## COQ9 (Ubiquinone biosynthesis protein) in Sus scrofa [A0A5G2QS58]

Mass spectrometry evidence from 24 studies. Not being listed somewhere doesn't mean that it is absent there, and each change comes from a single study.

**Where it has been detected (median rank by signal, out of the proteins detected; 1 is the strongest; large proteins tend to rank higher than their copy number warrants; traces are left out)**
- right ventricle  no. 140 of 5000 (1 study)
- left atrium  no. 150 of 5200 (1 study)
- right atrium  no. 170 of 5200 (1 study)
- left ventricle  no. 170 of 5000 (1 study)
- heart left ventricle  no. 170 of 2400 (2 studies, 130 to 210)
- skeletal muscle  no. 280 of 1900 (2 studies, 280 to 290)
- heart  no. 340 of 2400 (1 study)
- longissimus dorsi muscle  no. 540 of 5100 (1 study)
- fermented sausage (Sus scrofa with Lactococcus lactis)  no. 470 of 1900 (1 study)
- stomach pylorus  no. 700 of 3000 (1 study)
- duodenum  no. 760 of 3500 (1 study)
- distal colon  no. 760 of 3200 (1 study)
- ileum  no. 830 of 3300 (1 study)
- skeletal muscle  no. 430 of 780 (1 study)
- kidney  no. 960 of 3300 (1 study)
- liver  no. 1300 of 5600 (1 study)
- glomerulus  no. 640 of 1400 (1 study)
- stomach fundus  no. 900 of 2400 (1 study)
- jejunum  no. 1100 of 3500 (1 study)
- cecum  no. 1200 of 3500 (1 study)
- pancreas  no. 1600 of 6500 (2 studies, 1400 to 1800)
- anterior pituitary cells  no. 1600 of 6400 (1 study)
- proximal colon  no. 1500 of 3500 (1 study)
- granulosa cells  no. 1700 of 3700 (2 studies, 1700 to 1800)
- oocytes  no. 1200 of 1700 (1 study)
- cerebral cortex  no. 2000 of 4600 (1 study)
- endometrium  no. 2300 of 5100 (1 study)
- lung lower lobe  no. 1900 of 3200 (1 study)
- caudate nucleus  no. 2700 of 5100 (1 study)
- pancreatic ductal organoids  no. 3800 of 8300 (1 study)
- lung  no. 3200 of 4600 (1 study)
- lung  no. 4000 of 6100 (1 study)

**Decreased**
- skeletal muscle (tibialis cranialis) of 3.5-month-old pigs; Duchenne muscular dystrophy model (DMD exon 52 deletion) vs wild type: 1.9x (n=3)